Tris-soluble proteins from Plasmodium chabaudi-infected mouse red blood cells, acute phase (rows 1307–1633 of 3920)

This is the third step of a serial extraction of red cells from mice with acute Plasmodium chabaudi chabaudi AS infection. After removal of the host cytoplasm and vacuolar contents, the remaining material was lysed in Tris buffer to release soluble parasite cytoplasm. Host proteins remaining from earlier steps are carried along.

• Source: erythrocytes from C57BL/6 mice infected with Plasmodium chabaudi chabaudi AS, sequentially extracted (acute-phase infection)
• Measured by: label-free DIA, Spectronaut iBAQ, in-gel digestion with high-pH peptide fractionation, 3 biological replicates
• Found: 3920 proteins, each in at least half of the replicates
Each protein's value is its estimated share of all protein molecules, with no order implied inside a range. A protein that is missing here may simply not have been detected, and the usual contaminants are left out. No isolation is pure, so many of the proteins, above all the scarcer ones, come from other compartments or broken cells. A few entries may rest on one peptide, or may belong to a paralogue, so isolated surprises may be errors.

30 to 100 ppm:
• 3-ketoacyl-CoA thiolase A, peroxisomal (Acaa1a) [Q921H8] from Mus musculus
• Medium-chain acyl-CoA ligase ACSF2, mitochondrial (Acsf2) [Q8VCW8] from Mus musculus
• Activator of 90 kDa heat shock protein ATPase homolog 1 (Ahsa1) [Q8BK64] from Mus musculus
• Aldo-keto reductase family 1 member A1 (Akr1a1) [Q9JII6] from Mus musculus
• DNA dC->dU-editing enzyme APOBEC-3 (Apobec3) [Q99J72] from Mus musculus
• Beta-arrestin-1 (Arrb1) [Q8BWG8] from Mus musculus
• Probable cysteine--tRNA ligase, mitochondrial (Cars2) [Q8BYM8] from Mus musculus
• Caspase-3 (Casp3) [P70677] from Mus musculus
• Clathrin light chain B (Cltb) [Q6IRU5] from Mus musculus
• Bifunctional coenzyme A synthase (Coasy) [Q9DBL7] from Mus musculus
• Coatomer subunit beta' (Copb2) [O55029] from Mus musculus
• ATP-dependent RNA helicase DDX1 (Ddx1) [Q91VR5] from Mus musculus
• DnaJ homolog subfamily A member 3, mitochondrial (Dnaja3) [Q99M87] from Mus musculus
• DnaJ homolog subfamily B member 2 (Dnajb2) [Q9QYI5] from Mus musculus
• Extracellular matrix protein 1 (Ecm1) [Q61508] from Mus musculus
• Elongation factor 1-beta (Eef1b) [O70251] from Mus musculus
• Eukaryotic translation initiation factor 4E (Eif4e) [P63073] from Mus musculus
• Eukaryotic translation initiation factor 6 (Eif6) [O55135] from Mus musculus
• Phenylalanine--tRNA ligase alpha subunit (Farsa) [Q8C0C7] from Mus musculus
• Phenylalanine--tRNA ligase beta subunit (Farsb) [Q9WUA2] from Mus musculus
• Glutamate--cysteine ligase catalytic subunit (Gclc) [P97494] from Mus musculus
• Golgi reassembly-stacking protein 2 (Gorasp2) [Q99JX3] from Mus musculus
• COP9 signalosome complex subunit 1 (Gps1) [Q99LD4] from Mus musculus
• Glutathione S-transferase theta-1 (Gstt1) [Q64471] from Mus musculus
• Maleylacetoacetate isomerase (Gstz1) [Q9WVL0] from Mus musculus
• Heterogeneous nuclear ribonucleoprotein A/B (Hnrnpab) [Q99020] from Mus musculus
• Homer protein homolog 3 (Homer3) [Q99JP6] from Mus musculus
• MICOS complex subunit Mic60 (Immt) [Q8CAQ8] from Mus musculus
• Inositol polyphosphate 5-phosphatase K (Inpp5k) [Q8C5L6] from Mus musculus
• Probable leucine--tRNA ligase, mitochondrial (Lars2) [Q8VDC0] from Mus musculus
• Plastin-2 (Lcp1) [Q61233] from Mus musculus
• Matrix metalloproteinase-9 (Mmp9) [P41245] from Mus musculus
• Myeloperoxidase (Mpo) [P11247] from Mus musculus
• MAGUK p55 subfamily member 2 (Mpp2) [Q9WV34] from Mus musculus
• Large ribosomal subunit protein uL1m (Mrpl1) [Q99N96] from Mus musculus
• Large ribosomal subunit protein bL12m (Mrpl12) [Q9DB15] from Mus musculus
• Large ribosomal subunit protein uL15m (Mrpl15) [Q9CPR5] from Mus musculus
• Large ribosomal subunit protein bL21m (Mrpl21) [Q9D1N9] from Mus musculus
• Large ribosomal subunit protein uL22m (Mrpl22) [Q8BU88] from Mus musculus
• Large ribosomal subunit protein bL28m (Mrpl28) [Q9D1B9] from Mus musculus
• Large ribosomal subunit protein mL45 (Mrpl45) [Q9D0Q7] from Mus musculus
• Large ribosomal subunit protein bL9m (Mrpl9) [Q99N94] from Mus musculus
• Small ribosomal subunit protein mS40 (Mrps18b) [Q99N84] from Mus musculus
• S-methyl-5'-thioadenosine phosphorylase (Mtap) [Q9CQ65] from Mus musculus
• Translation initiation factor IF-2, mitochondrial (Mtif2) [Q91YJ5] from Mus musculus
• Peptide chain release factor 1-like, mitochondrial (Mtrf1l) [Q8BJU9] from Mus musculus
• Adaptin ear-binding coat-associated protein 2 (Necap2) [Q9D1J1] from Mus musculus
• NIF3-like protein 1 (Nif3l1) [Q9EQ80] from Mus musculus
• Puromycin-sensitive aminopeptidase (Npepps) [Q11011] from Mus musculus
• 2'-5'-oligoadenylate synthase 3 (Oas3) [Q8VI93] from Mus musculus
• Osteoclast-stimulating factor 1 (Ostf1) [Q62422] from Mus musculus
• Oxidoreductase NAD-binding domain-containing protein 1 (Oxnad1) [Q8VE38] from Mus musculus
• Protein kinase C and casein kinase substrate in neurons protein 2 (Pacsin2) [Q9WVE8] from Mus musculus
• ATP-dependent RNA helicase MTR4, putative (PCHAS_0101600) from Plasmodium chabaudi
• fam-a protein (PCHAS_0200061) from Plasmodium chabaudi
• replication factor C subunit 1, putative (PCHAS_0318100) from Plasmodium chabaudi
• conserved Plasmodium protein, unknown function (PCHAS_0520100) from Plasmodium chabaudi
• non-SERCA-type Ca2+ -transporting P-ATPase, putative (PCHAS_0612100) from Plasmodium chabaudi
• histidine triad nucleotide-binding protein 1, putative (PCHAS_0722400) from Plasmodium chabaudi
• erythrocyte membrane-associated antigen, putative (PCHAS_0801500) from Plasmodium chabaudi
• CCR4 domain-containing protein 4, putative (PCHAS_0806400) from Plasmodium chabaudi
• DNA primase large subunit, putative (PCHAS_0812300) from Plasmodium chabaudi
• alkaline phosphatase, putative (PCHAS_0813700) from Plasmodium chabaudi
• calcyclin-binding protein, putative (PCHAS_0834300) from Plasmodium chabaudi
• bifunctional farnesyl/geranylgeranyl diphosphate synthase, putative (PCHAS_0924600) from Plasmodium chabaudi
• rRNA (cytosine-C(5))-methyltransferase, putative (PCHAS_0927300) from Plasmodium chabaudi
• conserved oligomeric Golgi complex subunit 2, putative (PCHAS_0928300) from Plasmodium chabaudi
• ubiquitin conjugation factor E4 B, putative (PCHAS_0933900) from Plasmodium chabaudi
• pre-mRNA-processing-splicing factor 8, putative (PCHAS_1004000) from Plasmodium chabaudi
• enoyl-CoA hydratase, putative (PCHAS_1020100) from Plasmodium chabaudi
• cleavage stimulation factor subunit 1, putative (PCHAS_1119200) from Plasmodium chabaudi
• SNF2 helicase, putative (PCHAS_1123000) from Plasmodium chabaudi
• polyubiquitin binding protein, putative (PCHAS_1138900) from Plasmodium chabaudi
• cell division cycle ATPase, putative (PCHAS_1222300) from Plasmodium chabaudi
• regulator of chromosome condensation, putative (PCHAS_1222800) from Plasmodium chabaudi
• ATP-dependent RNA helicase DDX23, putative (PCHAS_1233900) from Plasmodium chabaudi
• bromodomain protein 4, putative (PCHAS_1303800) from Plasmodium chabaudi
• conserved protein, unknown function (PCHAS_1305700) from Plasmodium chabaudi
• heat shock protein 90, putative (PCHAS_1311000) from Plasmodium chabaudi
• AP-1 complex subunit gamma, putative (PCHAS_1322500) from Plasmodium chabaudi
• ubiquitin carboxyl-terminal hydrolase isozyme L3, putative (PCHAS_1327400) from Plasmodium chabaudi
• exosome complex component RRP42, putative (PCHAS_1358100) from Plasmodium chabaudi
• zinc finger protein, putative (PCHAS_1361900) from Plasmodium chabaudi
• tRNA (guanine(26)-N(2))-dimethyltransferase, putative (PCHAS_1419600) from Plasmodium chabaudi
• parasitophorous vacuolar protein 2, putative (PCHAS_1443700) from Plasmodium chabaudi
• conserved Plasmodium protein, unknown function (PCHAS_1454800) from Plasmodium chabaudi
• [Pyruvate dehydrogenase (acetyl-transferring)] kinase isozyme 1, mitochondrial (Pdk1) [Q8BFP9] from Mus musculus
• Platelet factor 4 (Pf4) [Q9Z126] from Mus musculus
• Phosphopentomutase (Pgm2) [Q7TSV4] from Mus musculus
• Membrane-associated progesterone receptor component 1 (Pgrmc1) [O55022] from Mus musculus
• Serine/threonine-protein phosphatase 6 catalytic subunit (Ppp6c) [Q9CQR6] from Mus musculus
• Proteasome activator complex subunit 2 (Psme2) [P97372] from Mus musculus
• Proteasome inhibitor PI31 subunit (Psmf1) [Q8BHL8] from Mus musculus
• Tyrosine-protein phosphatase non-receptor type 1 (Ptpn1) [P35821] from Mus musculus
• Ras-related protein Rab-22A (Rab22a) [P35285] from Mus musculus
• Ras-related protein Rab-32 (Rab32) [Q9CZE3] from Mus musculus
• UV excision repair protein RAD23 homolog B (Rad23b) [P54728] from Mus musculus
• Probable arginine--tRNA ligase, mitochondrial (Rars2) [Q3U186] from Mus musculus
• RAS guanyl-releasing protein 2 (Rasgrp2) [Q9QUG9] from Mus musculus
• Receptor expression-enhancing protein 5 (Reep5) [Q60870] from Mus musculus
• Ribonuclease inhibitor (Rnh1) [Q91VI7] from Mus musculus
• Large ribosomal subunit protein eL36 (Rpl36) [P47964] from Mus musculus
• Small COPII coat GTPase SAR1B (Sar1b) [Q9CQC9] from Mus musculus
• Secretory carrier-associated membrane protein 2 (Scamp2) [Q9ERN0] from Mus musculus
• SEC14-like protein 2 (Sec14l2) [Q99J08] from Mus musculus
• P-selectin (Selp) [Q01102] from Mus musculus
• Septin-2 (Septin2) [P42208] from Mus musculus
• Alpha-1-antitrypsin 1-2 (Serpina1b) [P22599] from Mus musculus
• Alpha-1-antitrypsin 1-4 (Serpina1d) [Q00897] from Mus musculus
• SH3 domain and tetratricopeptide repeat-containing protein 2 (Sh3tc2) [Q80VA5] from Mus musculus
• Mitochondrial 2-oxodicarboxylate carrier (Slc25a21) [Q8BZ09] from Mus musculus
• Stromal membrane-associated protein 1 (Smap1) [Q91VZ6] from Mus musculus
• Spectrin beta chain, non-erythrocytic 1 (Sptbn1) [Q62261] from Mus musculus
• Translocon-associated protein subunit alpha (Ssr1) [Q9CY50] from Mus musculus
• Tyrosine-protein kinase SYK (Syk) [P48025] from Mus musculus
• Tripeptidyl-peptidase 1 (Tpp1) [O89023] from Mus musculus
• Tetraspanin-8 (Tspan8) [Q8R3G9] from Mus musculus
• UDP-glucose:glycoprotein glucosyltransferase 1 (Uggt1) [Q6P5E4] from Mus musculus
• Vesicle-associated membrane protein-associated protein A (Vapa) [Q9WV55] from Mus musculus
• Vacuolar protein sorting-associated protein 26A (Vps26a) [P40336] from Mus musculus
• Vacuolar protein sorting-associated protein 26B (Vps26b) [Q8C0E2] from Mus musculus
• Vacuolar protein sorting-associated protein 29 (Vps29) [Q9QZ88] from Mus musculus
• Ubiquitin thioesterase OTU1 (Yod1) [Q8CB27] from Mus musculus
• Centromere/kinetochore protein zw10 homolog (Zw10) [O54692] from Mus musculus

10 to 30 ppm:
• Alanine--tRNA ligase, cytoplasmic (Aars1) [Q8BGQ7] from Mus musculus
• ATP-binding cassette sub-family B member 6 (Abcb6) [Q9DC29] from Mus musculus
• Phosphatidylserine lipase ABHD16A (Abhd16a) [Q9Z1Q2] from Mus musculus
• Acyl-coenzyme A thioesterase 8 (Acot8) [P58137] from Mus musculus
• Malonate--CoA ligase ACSF3, mitochondrial (Acsf3) [Q3URE1] from Mus musculus
• ADP-ribosylhydrolase ARH3 (Adprs) [Q8CG72] from Mus musculus
• Protein argonaute-2 (Ago2) [Q8CJG0] from Mus musculus
• Angiopoietin-1 (Angpt1) [O08538] from Mus musculus
• Acidic leucine-rich nuclear phosphoprotein 32 family member A (Anp32a) [O35381] from Mus musculus
• Annexin A11 (Anxa11) [P97384] from Mus musculus
• Annexin A2 (Anxa2) [P07356] from Mus musculus
• Sodium/potassium-transporting ATPase subunit beta-3 (Atp1b3) [P97370] from Mus musculus
• ATP synthase F(1) complex subunit delta, mitochondrial (Atp5f1d) [Q9D3D9] from Mus musculus
• Bcl-2 homologous antagonist/killer (Bak1) [O08734] from Mus musculus
• Cyclin-D1-binding protein 1 (Ccndbp1) [Q3TVC7] from Mus musculus
• SLAM family member 5 (Cd84) [Q18PI6] from Mus musculus
• Cysteine and histidine-rich domain-containing protein 1 (Chordc1) [Q9D1P4] from Mus musculus
• Calcineurin B homologous protein 1 (Chp1) [P61022] from Mus musculus
• Probable cytosolic iron-sulfur protein assembly protein CIAO1 (Ciao1) [Q99KN2] from Mus musculus
• N-acylneuraminate cytidylyltransferase (Cmas) [Q99KK2] from Mus musculus
• Catechol O-methyltransferase (Comt) [O88587] from Mus musculus
• Cytochrome c oxidase copper chaperone (Cox17) [P56394] from Mus musculus
• Cytochrome c oxidase subunit 6C (Cox6c) [Q9CPQ1] from Mus musculus
• Tyrosine-protein kinase CSK (Csk) [P41241] from Mus musculus
• Cysteine and glycine-rich protein 1 (Csrp1) [P97315] from Mus musculus
• Disheveled-associated activator of morphogenesis 1 (Daam1) [Q8BPM0] from Mus musculus
• Small ribosomal subunit protein mS29 (Dap3) [Q9ER88] from Mus musculus
• Dynactin subunit 2 (Dctn2) [Q99KJ8] from Mus musculus
• DNA damage-binding protein 1 (Ddb1) [Q3U1J4] from Mus musculus
• Protein DDI1 homolog 2 (Ddi2) [A2ADY9] from Mus musculus
• Disks large homolog 1 (Dlg1) [Q811D0] from Mus musculus
• DnaJ homolog subfamily A member 2 (Dnaja2) [Q9QYJ0] from Mus musculus
• DnaJ homolog subfamily B member 4 (Dnajb4) [Q9D832] from Mus musculus
• Dipeptidyl peptidase 3 (Dpp3) [Q99KK7] from Mus musculus
• Developmentally-regulated GTP-binding protein 1 (Drg1) [P32233] from Mus musculus
• D-aminoacyl-tRNA deacylase 2 (Dtd2) [Q8BHA3] from Mus musculus
• Eukaryotic translation initiation factor 4 gamma 1 (Eif4g1) [Q6NZJ6] from Mus musculus
• Emerin (Emd) [O08579] from Mus musculus
• Erlin-1 (Erlin1) [Q91X78] from Mus musculus
• Erythroid membrane-associated protein (Ermap) [Q9JLN5] from Mus musculus
• Eukaryotic peptide chain release factor subunit 1 (Etf1) [Q8BWY3] from Mus musculus
• Coagulation factor XIII A chain (F13a1) [Q8BH61] from Mus musculus
• Fibronectin (Fn1) [P11276] from Mus musculus
• Tyrosine-protein kinase Fyn (Fyn) [P39688] from Mus musculus
• Polypeptide N-acetylgalactosaminyltransferase 2 (Galnt2) [Q6PB93] from Mus musculus
• Non-lysosomal glucosylceramidase (Gba2) [Q69ZF3] from Mus musculus
• PDZ domain-containing protein GIPC1 (Gipc1) [Q9Z0G0] from Mus musculus
• Glia maturation factor beta (Gmfb) [Q9CQI3] from Mus musculus
• Guanine nucleotide-binding protein G(i) subunit alpha-3 (Gnai3) [Q9DC51] from Mus musculus
• Glutathione S-transferase omega-1 (Gsto1) [O09131] from Mus musculus
• GTP-binding protein 2 (Gtpbp2) [Q3UJK4] from Mus musculus
• Histone H1.3 (H1-3) [P43277] from Mus musculus
• Heme-binding protein 1 (Hebp1) [Q9R257] from Mus musculus
• Heterogeneous nuclear ribonucleoprotein D0 (Hnrnpd) [Q60668] from Mus musculus
• Isoamyl acetate-hydrolyzing esterase 1 homolog (Iah1) [Q9DB29] from Mus musculus
• Isocitrate dehydrogenase [NADP] cytoplasmic (Idh1) [O88844] from Mus musculus
• Inhibitor of carbonic anhydrase (Inhca) [Q9DBD0] from Mus musculus
• Inositol 1,4,5-triphosphate receptor associated 1 (Irag1) [Q9WUX5] from Mus musculus
• Inositol-3-phosphate synthase 1 (Isyna1) [Q9JHU9] from Mus musculus
• Kalirin (Kalrn) [A2CG49] from Mus musculus
• L-2-hydroxyglutarate dehydrogenase, mitochondrial (L2hgdh) [Q91YP0] from Mus musculus
• Alpha-2-macroglobulin receptor-associated protein (Lrpap1) [P55302] from Mus musculus
• Cation-dependent mannose-6-phosphate receptor (M6pr) [P24668] from Mus musculus
• Methionine--tRNA ligase, mitochondrial (Mars2) [Q499X9] from Mus musculus
• Methionine adenosyltransferase 2 subunit beta (Mat2b) [Q99LB6] from Mus musculus
• Large ribosomal subunit protein uL16m (Mrpl16) [Q99N93] from Mus musculus
• Large ribosomal subunit protein bL19m (Mrpl19) [Q9D338] from Mus musculus
• Large ribosomal subunit protein uL2m (Mrpl2) [Q9D773] from Mus musculus
• Large ribosomal subunit protein mL49 (Mrpl49) [Q9CQ40] from Mus musculus
• Asparagine--tRNA ligase, cytoplasmic (Nars1) [Q8BP47] from Mus musculus
• NADH dehydrogenase [ubiquinone] 1 alpha subcomplex subunit 13 (Ndufa13) [Q9ERS2] from Mus musculus
• Cytochrome c oxidase subunit NDUFA4 (Ndufa4) [Q62425] from Mus musculus
• NADH dehydrogenase [ubiquinone] iron-sulfur protein 2, mitochondrial (Ndufs2) [Q91WD5] from Mus musculus
• Nuclear protein localization protein 4 homolog (Nploc4) [P60670] from Mus musculus
• Neuroplastin (Nptn) [P97300] from Mus musculus
• 5'(3')-deoxyribonucleotidase, cytosolic type (Nt5c) [Q9JM14] from Mus musculus
• Obg-like ATPase 1 (Ola1) [Q9CZ30] from Mus musculus
• Bifunctional phosphoribosylaminoimidazole carboxylase/phosphoribosylaminoimidazole succinocarboxamide synthetase (Paics) [Q9DCL9] from Mus musculus
• Pterin-4-alpha-carbinolamine dehydratase 2 (Pcbd2) [Q9CZL5] from Mus musculus
• SWI/SNF-related matrix-associated actin-dependent regulator of chromatin, putative (PCHAS_0110300) from Plasmodium chabaudi
• Niemann-Pick type C1-related protein, putative (PCHAS_0204300) from Plasmodium chabaudi
• phosphomannomutase, putative (PCHAS_0501800) from Plasmodium chabaudi
• chromodomain-helicase-DNA-binding protein 1, putative (PCHAS_0508200) from Plasmodium chabaudi
• Eps15-like protein, putative (PCHAS_0509300) from Plasmodium chabaudi
• conserved protein, unknown function (PCHAS_0509600) from Plasmodium chabaudi
• ribosome biogenesis protein RPF2, putative (PCHAS_0512600) from Plasmodium chabaudi
• conserved Plasmodium protein, unknown function (PCHAS_0519300) from Plasmodium chabaudi
• antigen UB05, putative (PCHAS_0521100) from Plasmodium chabaudi
• conserved protein, unknown function (PCHAS_0615700) from Plasmodium chabaudi
• RNA-binding protein, putative (PCHAS_0623100) from Plasmodium chabaudi
• conserved Plasmodium protein, unknown function (PCHAS_0710100) from Plasmodium chabaudi
• histone acetyltransferase GCN5, putative (PCHAS_0716600) from Plasmodium chabaudi
• conserved protein, unknown function (PCHAS_0720300) from Plasmodium chabaudi
• ribosome assembly protein RRB1, putative (PCHAS_0723900) from Plasmodium chabaudi
• lysine decarboxylase-like protein, putative (PCHAS_0724800) from Plasmodium chabaudi
• RNA-binding protein NOB1, putative (PCHAS_0729800) from Plasmodium chabaudi
• FHA domain protein, putative (PCHAS_0811200) from Plasmodium chabaudi
• SAP domain-containing protein, putative (PCHAS_0813800) from Plasmodium chabaudi
• CRAL/TRIO domain-containing protein, putative (PCHAS_0821900) from Plasmodium chabaudi
• ubiquitin-like protein, putative (PCHAS_0823300) from Plasmodium chabaudi
• fumarate hydratase, putative (PCHAS_0828400) from Plasmodium chabaudi
• cytoadherence linked asexual protein 9, putative (PCHAS_0836600) from Plasmodium chabaudi
• actin-like protein, putative (PCHAS_0901000) from Plasmodium chabaudi
• chromatin remodeling protein, putative (PCHAS_0901600) from Plasmodium chabaudi
• cyclin-dependent-like kinase CLK3, putative (PCHAS_0911300) from Plasmodium chabaudi
• haloacid dehalogenase-like hydrolase, putative (PCHAS_0914600) from Plasmodium chabaudi
• ubiquitin-like protein, putative (PCHAS_0929600) from Plasmodium chabaudi
• U4/U6 small nuclear ribonucleoprotein PRP31, putative (PCHAS_1007600) from Plasmodium chabaudi
• protein-L-isoaspartate(D-aspartate) O-methyltransferase, putative (PCHAS_1013000) from Plasmodium chabaudi
• transcription initiation TFIID-like, putative (PCHAS_1016700) from Plasmodium chabaudi
• splicing factor 3B subunit 4, putative (PCHAS_1024000) from Plasmodium chabaudi
• conserved protein, unknown function (PCHAS_1025800) from Plasmodium chabaudi
• mini-chromosome maintenance complex-binding protein, putative (PCHAS_1031300) from Plasmodium chabaudi
• conserved Plasmodium protein, unknown function (PCHAS_1035800) from Plasmodium chabaudi
• protein CAF40, putative (PCHAS_1106900) from Plasmodium chabaudi
• LMBR1 domain-containing protein, putative (PCHAS_1117100) from Plasmodium chabaudi
• rhomboid protease ROM10, putative (PCHAS_1117300) from Plasmodium chabaudi
• acyl-CoA synthetase, putative (PCHAS_1118200) from Plasmodium chabaudi
• 6-pyruvoyltetrahydropterin synthase, putative (PCHAS_1126200) from Plasmodium chabaudi
• choline/ethanolaminephosphotransferase, putative (PCHAS_1126500) from Plasmodium chabaudi
• U3 small nucleolar RNA-associated protein 21, putative (PCHAS_1133500) from Plasmodium chabaudi
• conserved Plasmodium protein, unknown function (PCHAS_1205600) from Plasmodium chabaudi
• AP2 domain transcription factor AP2-I, putative (PCHAS_1206600) from Plasmodium chabaudi
• zinc finger protein, putative (PCHAS_1208400) from Plasmodium chabaudi
• regulator of initiation factor 2, putative (PCHAS_1216800) from Plasmodium chabaudi
• peptidase, putative (PCHAS_1217700) from Plasmodium chabaudi
• conserved Plasmodium protein, unknown function (PCHAS_1223600) from Plasmodium chabaudi
• periodic tryptophan protein 2, putative (PCHAS_1228600) from Plasmodium chabaudi
• EELM2 domain-containing protein, putative (PCHAS_1235200) from Plasmodium chabaudi
• zinc finger protein, putative (PCHAS_1240200) from Plasmodium chabaudi
• splicing factor 3A subunit 1, putative (PCHAS_1304900) from Plasmodium chabaudi
• aminodeoxychorismate lyase, putative (PCHAS_1325400) from Plasmodium chabaudi
• exonuclease V, mitochondrial, putative (PCHAS_1325700) from Plasmodium chabaudi
• splicing factor 3B subunit 2, putative (PCHAS_1328600) from Plasmodium chabaudi
• Qa-SNARE protein, putative (PCHAS_1351400) from Plasmodium chabaudi
• aspartate carbamoyltransferase, putative (PCHAS_1362300) from Plasmodium chabaudi
• exported protein IBIS1, putative (PCHAS_1370100) from Plasmodium chabaudi
• U1 small nuclear ribonucleoprotein A, putative (PCHAS_1407300) from Plasmodium chabaudi
• pre-mRNA-processing factor 40, putative (PCHAS_1416800) from Plasmodium chabaudi
• conserved Plasmodium protein, unknown function (PCHAS_1422100) from Plasmodium chabaudi
• W2 domain-containing protein, putative (PCHAS_1431600) from Plasmodium chabaudi
• N-alpha-acetyltransferase 15, NatA auxiliary subunit, putative (PCHAS_1459700) from Plasmodium chabaudi
• Glucose 1,6-bisphosphate synthase (Pgm2l1) [Q8CAA7] from Mus musculus
• Phytanoyl-CoA hydroxylase-interacting protein (Phyhip) [Q8K0S0] from Mus musculus
• Phosphatidylinositol-binding clathrin assembly protein (Picalm) [Q7M6Y3] from Mus musculus
• Cytosolic phospholipase A2 (Pla2g4a) [P47713] from Mus musculus
• GDP-fucose protein O-fucosyltransferase 1 (Pofut1) [Q91ZW2] from Mus musculus
• Serine/threonine-protein phosphatase PP1-beta catalytic subunit (Ppp1cb) [P62141] from Mus musculus
• cAMP-dependent protein kinase type I-alpha regulatory subunit (Prkar1a) [Q9DBC7] from Mus musculus
• Protein arginine N-methyltransferase 5 (Prmt5) [Q8CIG8] from Mus musculus
• 26S proteasome non-ATPase regulatory subunit 1 (Psmd1) [Q3TXS7] from Mus musculus
• 26S proteasome non-ATPase regulatory subunit 7 (Psmd7) [P26516] from Mus musculus
• Polypyrimidine tract-binding protein 1 (Ptbp1) [P17225] from Mus musculus
• Rab3 GTPase-activating protein non-catalytic subunit (Rab3gap2) [Q8BMG7] from Mus musculus
• Ras-related protein Rab-4A (Rab4a) [P56371] from Mus musculus
• Ras-related protein Ral-A (Rala) [P63321] from Mus musculus
• Blood group Rh(D) polypeptide (Rhd) [Q8CF94] from Mus musculus
• Rho-related GTP-binding protein RhoF (Rhof) [Q8BYP3] from Mus musculus
• Rab-interacting lysosomal protein (Rilp) [Q5ND29] from Mus musculus
• Dolichyl-diphosphooligosaccharide--protein glycosyltransferase subunit 2 (Rpn2) [Q9DBG6] from Mus musculus
• RNA transcription, translation and transport factor protein (RTRAF) [Q9CQE8] from Mus musculus
• RuvB-like 1 (Ruvbl1) [P60122] from Mus musculus
• Phosphatidylinositol-3-phosphatase SAC1 (Sacm1l) [Q9EP69] from Mus musculus
• Sorting and assembly machinery component 50 homolog (Samm50) [Q8BGH2] from Mus musculus
• Syntenin-1 (Sdcbp) [O08992] from Mus musculus
• Serine hydrolase-like protein (Serhl) [Q9EPB5] from Mus musculus
• Adapter Sh3bgrl (Sh3bgrl) [Q9JJU8] from Mus musculus
• Monocarboxylate transporter 10 (Slc16a10) [Q3U9N9] from Mus musculus
• Electrogenic aspartate/glutamate antiporter SLC25A12, mitochondrial (Slc25a12) [Q8BH59] from Mus musculus
• Mitochondrial adenyl nucleotide antiporter SLC25A24 (Slc25a24) [Q8BMD8] from Mus musculus
• ADP/ATP translocase 1 (Slc25a4) [P48962] from Mus musculus
• Large neutral amino acids transporter small subunit 1 (Slc7a5) [Q9Z127] from Mus musculus
• Small integral membrane protein 1 (Smim1) [P0C8K7] from Mus musculus
• Sorting nexin-5 (Snx5) [Q9D8U8] from Mus musculus
• Sortilin (Sort1) [Q6PHU5] from Mus musculus
• Spermidine synthase (Srm) [Q64674] from Mus musculus
• Serine/arginine-rich splicing factor 1 (Srsf1) [Q6PDM2] from Mus musculus
• Serine/arginine-rich splicing factor 3 (Srsf3) [P84104] from Mus musculus
• Signal transducer and activator of transcription 1 (Stat1) [P42225] from Mus musculus
• Stromal interaction molecule 1 (Stim1) [P70302] from Mus musculus
• E3 ubiquitin-protein ligase CHIP (Stub1) [Q9WUD1] from Mus musculus
• Synaptogyrin-2 (Syngr2) [O55101] from Mus musculus
• Phosphatidate cytidylyltransferase, mitochondrial (Tamm41) [Q3TUH1] from Mus musculus
• Dimethyladenosine transferase 1, mitochondrial (Tfb1m) [Q8JZM0] from Mus musculus
• Transmembrane emp24 domain-containing protein 10 (Tmed10) [Q9D1D4] from Mus musculus
• Transmembrane protein 40 (Tmem40) [Q4FJU9] from Mus musculus
• Target of Myb1 membrane trafficking protein (Tom1) [O88746] from Mus musculus
• TOM1-like protein 1 (Tom1l1) [Q923U0] from Mus musculus
• Mitochondrial import receptor subunit TOM22 homolog (Tomm22) [Q9CPQ3] from Mus musculus
• Translin (Tsn) [Q62348] from Mus musculus
• Tubulin gamma-1 chain (Tubg1) [P83887] from Mus musculus
• Ubiquitin-associated domain-containing protein 1 (Ubac1) [Q8VDI7] from Mus musculus
• Ubiquitin-conjugating enzyme E2 L3 (Ube2l3) [P68037] from Mus musculus
• Ubiquitin-conjugating enzyme E2 R2 (Ube2r2) [Q6ZWZ2] from Mus musculus
• Ubiquilin-1 (Ubqln1) [Q8R317] from Mus musculus
• Ubiquitin carboxyl-terminal hydrolase isozyme L3 (Uchl3) [Q9JKB1] from Mus musculus
• Ubiquitin carboxyl-terminal hydrolase isozyme L5 (Uchl5) [Q9WUP7] from Mus musculus
• Protein unc-13 homolog D (Unc13d) [B2RUP2] from Mus musculus
• Ubiquitin carboxyl-terminal hydrolase 15 (Usp15) [Q8R5H1] from Mus musculus
• Ubiquitin carboxyl-terminal hydrolase 7 (Usp7) [Q6A4J8] from Mus musculus
• Vacuolar protein sorting-associated protein VTA1 homolog (Vta1) [Q9CR26] from Mus musculus
• Xaa-Pro aminopeptidase 3 (Xpnpep3) [B7ZMP1] from Mus musculus
• Zinc finger CCCH-type antiviral protein 1 (Zc3hav1) [Q3UPF5] from Mus musculus